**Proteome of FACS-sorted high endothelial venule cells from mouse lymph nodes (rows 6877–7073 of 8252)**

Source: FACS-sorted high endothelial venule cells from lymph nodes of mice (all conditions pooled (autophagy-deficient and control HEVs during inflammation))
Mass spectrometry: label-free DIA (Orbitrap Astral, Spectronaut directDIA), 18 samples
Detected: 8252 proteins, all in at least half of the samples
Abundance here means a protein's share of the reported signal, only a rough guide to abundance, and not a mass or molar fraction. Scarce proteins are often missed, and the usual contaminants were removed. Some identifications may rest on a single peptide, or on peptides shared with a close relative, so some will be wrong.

6877. Cdk5rap2 [Q8K389]	3.7 ppm
6878. Ids [Q08890]	3.7 ppm
6879. Usp18 [Q9WTV6]	3.7 ppm
6880. Tmc6 [Q7TN60]	3.7 ppm
6881. Spice1 [Q8C804]	3.7 ppm
6882. Tmem259 [Q8CIV2]	3.7 ppm
6883. Clcn3 [P51791]	3.7 ppm
6884. Cd300e [Q8K249]	3.7 ppm, seen in 13 of 18
6885. Mrpl42 [Q9CPV3]	3.7 ppm
6886. Oasl2 [Q9Z2F2]	3.7 ppm
6887. Nudt18 [Q3U2V3]	3.7 ppm
6888. Tfpi [O54819]	3.7 ppm, seen in 15 of 18
6889. Kifap3 [P70188]	3.7 ppm
6890. Ap1ar [E9PYF7]	3.7 ppm, seen in 15 of 18
6891. Map1a [Q9QYR6]	3.7 ppm
6892. Peds1 [Q99LQ7]	3.7 ppm, seen in 17 of 18
6893. Spryd3 [E9Q9B3]	3.7 ppm, seen in 16 of 18
6894. Bicra [F8VPZ9]	3.7 ppm
6895. Fosl2 [P47930]	3.7 ppm
6896. Col12a1 [Q60847]	3.7 ppm, seen in 17 of 18
6897. Fam193a [Q8CGI1]	3.7 ppm, seen in 16 of 18
6898. Gimap7 [Q8R379]	3.7 ppm
6899. Tnfaip3 [Q60769]	3.6 ppm, seen in 16 of 18
6900. Znf668 [Q8K2R5]	3.6 ppm
6901. Setdb2 [Q8C267]	3.6 ppm
6902. Spty2d1 [Q68FG3]	3.6 ppm
6903. Atp8b1 [Q148W0]	3.6 ppm, seen in 16 of 18
6904. Eif1b [Q9CXU9]	3.6 ppm
6905. Ppp1r3d [A2AJW4]	3.6 ppm, seen in 17 of 18
6906. Nmt2 [O70311]	3.6 ppm
6907. Slc25a42 [Q8R0Y8]	3.6 ppm
6908. Polr1d [P97304]	3.6 ppm
6909. Oas2 [E9Q9A9]	3.6 ppm
6910. Abhd13 [Q80UX8]	3.6 ppm, seen in 16 of 18
6911. Dnajb5 [O89114]	3.6 ppm
6912. Ubn1 [Q4G0F8]	3.6 ppm
6913. Cdk12 [Q14AX6]	3.6 ppm
6914. Ces1f [Q91WU0]	3.6 ppm, seen in 12 of 18
6915. Mecom [P14404]	3.6 ppm
6916. Prnd [Q9QUG3]	3.6 ppm, seen in 17 of 18
6917. Gbp1 [Q01514]	3.6 ppm, seen in 15 of 18
6918. Shprh [Q7TPQ3]	3.6 ppm
6919. Zdhhc21 [Q9D270]	3.6 ppm, seen in 17 of 18
6920. Frmd4a [Q8BIE6]	3.6 ppm
6921. Mau2 [Q9D2X5]	3.6 ppm
6922. Uvssa [Q9D479]	3.6 ppm
6923. Uri1 [Q3TLD5]	3.6 ppm
6924. Cdc42bpa [Q3UU96]	3.6 ppm
6925. Dohh [Q99LN9]	3.6 ppm
6926. Cd109 [Q8R422]	3.6 ppm, seen in 14 of 18
6927. Dennd4b [Q3U1Y4]	3.6 ppm, seen in 16 of 18
6928. Fbxl8 [Q8CIG9]	3.6 ppm
6929. Tfdp1 [Q08639]	3.6 ppm
6930. Trip4 [Q9QXN3]	3.6 ppm, seen in 17 of 18
6931. Tusc2 [Q9WVF8]	3.6 ppm
6932. Dip2c [E9PWR4]	3.6 ppm, seen in 12 of 18
6933. Pola2 [P33611]	3.6 ppm
6934. Pgam2 [O70250]	3.6 ppm
6935. Calhm6 [Q8C9E8]	3.6 ppm, seen in 14 of 18
6936. Cilp2 [D3Z7H8]	3.6 ppm, seen in 14 of 18
6937. Fetub [Q9QXC1]	3.6 ppm
6938. Nmd3 [Q99L48]	3.6 ppm
6939. Samd1 [D3YXK1]	3.6 ppm
6940. Dpy19l4 [A2AJQ3]	3.6 ppm, seen in 15 of 18
6941. Tmem35a [Q9D328]	3.6 ppm, seen in 11 of 18
6942. Ccnd1 [P25322]	3.6 ppm, seen in 17 of 18
6943. Brpf3 [B2KF05]	3.6 ppm
6944. Nfkbib [Q60778]	3.6 ppm
6945. Erich1 [E9PY43]	3.6 ppm
6946. Stk32c [Q8QZV4]	3.6 ppm, seen in 16 of 18
6947. Eral1 [Q9CZU4]	3.6 ppm, seen in 17 of 18
6948. Kansl2 [Q8BQR4]	3.6 ppm, seen in 17 of 18
6949. Plekha7 [Q3UIL6]	3.6 ppm, seen in 17 of 18
6950. Ddx59 [Q9DBN9]	3.6 ppm
6951. Itih5 [Q8BJD1]	3.6 ppm
6952. Trpv4 [Q9EPK8]	3.5 ppm
6953. Ncf4 [P97369]	3.5 ppm, seen in 17 of 18
6954. Ski [Q60698]	3.5 ppm, seen in 17 of 18
6955. Ankh [Q9JHZ2]	3.5 ppm, seen in 14 of 18
6956. Aspn [Q99MQ4]	3.5 ppm, seen in 16 of 18
6957. Cbfa2t3 [O54972]	3.5 ppm
6958. Cd22 [P35329]	3.5 ppm, seen in 15 of 18
6959. Pcnx3 [Q8VI59]	3.5 ppm
6960. Ttc28 [Q80XJ3]	3.5 ppm
6961. Cox16 [Q9CR63]	3.5 ppm
6962. Pomt1 [Q8R2R1]	3.5 ppm
6963. Ccdc117 [Q6PB51]	3.5 ppm
6964. Prkag2 [Q91WG5]	3.5 ppm, seen in 16 of 18
6965. Slc25a17 [O70579]	3.5 ppm, seen in 17 of 18
6966. Cln8 [Q9QUK3]	3.5 ppm, seen in 12 of 18
6967. Ppp4r3b [Q922R5]	3.5 ppm
6968. Mtrf1l [Q8BJU9]	3.5 ppm
6969. Plxna4 [Q80UG2]	3.5 ppm
6970. Tubb2b [Q9CWF2]	3.5 ppm, seen in 17 of 18
6971. Lin37 [Q9D8N6]	3.5 ppm
6972. Ipo11 [Q8K2V6]	3.5 ppm
6973. Atrn [Q9WU60]	3.5 ppm
6974. Smim26 [Q3V460]	3.5 ppm
6975. Usp33 [Q8R5K2]	3.5 ppm
6976. Calcoco1 [Q8CGU1]	3.5 ppm
6977. Pi4kb [Q8BKC8]	3.5 ppm
6978. Traf6 [P70196]	3.5 ppm
6979. Mcpt3 [P21843]	3.5 ppm, seen in 14 of 18
6980. Tsen15 [Q8R3W5]	3.5 ppm, seen in 17 of 18
6981. C1qb [P14106]	3.5 ppm
6982. Haao [Q78JT3]	3.5 ppm, seen in 17 of 18
6983. Paat [Q9D2Q3]	3.5 ppm
6984. Elp5 [Q99L85]	3.5 ppm
6985. Med31 [Q9CXU1]	3.5 ppm
6986. Thap12 [Q9CUX1]	3.5 ppm
6987. Pex1 [Q5BL07]	3.5 ppm, seen in 17 of 18
6988. Ashwin (Q922M7)	3.5 ppm, seen in 17 of 18
6989. Znf330 [Q922H9]	3.5 ppm
6990. Nr2f6 [P43136]	3.5 ppm, seen in 17 of 18
6991. Ercc2 [O08811]	3.5 ppm
6992. Abcb6 [Q9DC29]	3.5 ppm, seen in 17 of 18
6993. Tep1 [P97499]	3.5 ppm
6994. Nsd2 [Q8BVE8]	3.5 ppm
6995. Cd5 [P13379]	3.5 ppm, seen in 14 of 18
6996. Ranbp6 [Q8BIV3]	3.5 ppm
6997. Traf5 [P70191]	3.5 ppm, seen in 17 of 18
6998. Ltc4s [Q60860]	3.5 ppm, seen in 9 of 18
6999. Trim59 [Q922Y2]	3.5 ppm, seen in 15 of 18
7000. Ftsj1 [Q8CBC7]	3.5 ppm, seen in 17 of 18
7001. Cox14 [Q8BH51]	3.5 ppm, seen in 17 of 18
7002. Tcim [Q9D915]	3.5 ppm, seen in 14 of 18
7003. Setd1b [Q8CFT2]	3.5 ppm
7004. Ldaf1 [Q922Z1]	3.5 ppm, seen in 15 of 18
7005. Bud13 [Q8R149]	3.5 ppm, seen in 17 of 18
7006. Ttf1 [Q62187]	3.5 ppm
7007. Usp36 [B1AQJ2]	3.5 ppm
7008. Bdh1 [Q80XN0]	3.5 ppm, seen in 16 of 18
7009. Uncharacterized protein C1orf198 homolog (Q8C3W1)	3.5 ppm
7010. Mcrs1 [Q99L90]	3.5 ppm
7011. Nmnat1 [Q9EPA7]	3.5 ppm
7012. Ppp1r16b [Q8VHQ3]	3.5 ppm
7013. Il18bp [Q9Z0M9]	3.5 ppm
7014. Wdr45 [Q91VM3]	3.5 ppm, seen in 17 of 18
7015. Rundc1 [Q0VDN7]	3.4 ppm, seen in 17 of 18
7016. Hdac4 [Q6NZM9]	3.4 ppm, seen in 17 of 18
7017. Chpf2 [Q3UU43]	3.4 ppm
7018. Gkap1 [Q9JMB0]	3.4 ppm
7019. Tpbgl [Q8C013]	3.4 ppm
7020. Rasgrp3 [Q6NZH9]	3.4 ppm
7021. Nxpe4 [Q52KP5]	3.4 ppm, seen in 17 of 18
7022. Fbxo30 [Q8BJL1]	3.4 ppm, seen in 17 of 18
7023. Pals2 [Q9JLB0]	3.4 ppm
7024. Ugdh [O70475]	3.4 ppm
7025. Yod1 [Q8CB27]	3.4 ppm, seen in 15 of 18
7026. Anapc11 [Q9CPX9]	3.4 ppm
7027. Tcn2 [O88968]	3.4 ppm
7028. Eef1akmt1 [Q9CY45]	3.4 ppm, seen in 17 of 18
7029. N4bp1 [Q6A037]	3.4 ppm
7030. Uevld [Q3U1V6]	3.4 ppm
7031. Polr1f [Q78WZ7]	3.4 ppm
7032. Hemk2 [Q6SKR2]	3.4 ppm, seen in 15 of 18
7033. Pik3ca [P42337]	3.4 ppm
7034. Mospd3 [Q8BGG6]	3.4 ppm, seen in 16 of 18
7035. Znf609 [Q8BZ47]	3.4 ppm, seen in 15 of 18
7036. Anapc10 [Q8K2H6]	3.4 ppm, seen in 16 of 18
7037. Dnase1l1 [Q9D7J6]	3.4 ppm
7038. Pdcd7 [Q9WTY1]	3.4 ppm, seen in 17 of 18
7039. Trarg1 [Q8C838]	3.4 ppm, seen in 14 of 18
7040. Elovl7 [Q9D2Y9]	3.4 ppm, seen in 14 of 18
7041. Mbnl3 [Q8R003]	3.4 ppm, seen in 12 of 18
7042. Klhl22 [Q99JN2]	3.4 ppm, seen in 16 of 18
7043. Ngrn [Q99KS2]	3.4 ppm, seen in 14 of 18
7044. Dck [P43346]	3.4 ppm, seen in 15 of 18
7045. Slc9a8 [Q8R4D1]	3.4 ppm, seen in 17 of 18
7046. Zap70 [P43404]	3.4 ppm, seen in 16 of 18
7047. Olfml2a [Q8BHP7]	3.4 ppm, seen in 16 of 18
7048. Sspn [Q62147]	3.4 ppm, seen in 15 of 18
7049. Fbxl15 [Q91W61]	3.4 ppm, seen in 15 of 18
7050. Tmem135 [Q9CYV5]	3.4 ppm, seen in 16 of 18
7051. Fkrp [Q8CG64]	3.4 ppm, seen in 16 of 18
7052. Cbx8 [Q9QXV1]	3.4 ppm, seen in 17 of 18
7053. Rpusd2 [Q149F1]	3.4 ppm
7054. Ern1 [Q9EQY0]	3.4 ppm, seen in 13 of 18
7055. Taf6l [Q8R2K4]	3.4 ppm
7056. Nfatc3 [P97305]	3.4 ppm
7057. Arhgap35 [Q91YM2]	3.3 ppm
7058. Dkk3 [Q9QUN9]	3.3 ppm, seen in 16 of 18
7059. Mbip [Q99LQ1]	3.3 ppm
7060. Zzz3 [Q6KAQ7]	3.3 ppm, seen in 16 of 18
7061. Capn7 [Q9R1S8]	3.3 ppm
7062. Nbeal1 [E9PYP2]	3.3 ppm
7063. Edem2 [Q8BJT9]	3.3 ppm, seen in 17 of 18
7064. Dtnbp1 [Q91WZ8]	3.3 ppm, seen in 16 of 18
7065. Mllt1 [Q9ERL0]	3.3 ppm, seen in 17 of 18
7066. Ltbr [P50284]	3.3 ppm
7067. Rbm12b2 [Q66JV4]	3.3 ppm, seen in 16 of 18
7068. Nsmaf [O35242]	3.3 ppm, seen in 14 of 18
7069. Tmem192 [Q9CXT7]	3.3 ppm, seen in 16 of 18
7070. St7l [Q8K4P7]	3.3 ppm, seen in 17 of 18
7071. Ggact [Q923B0]	3.3 ppm, seen in 16 of 18
7072. Mapkap1 [Q8BKH7]	3.3 ppm
7073. Smg8 [Q8VE18]	3.3 ppm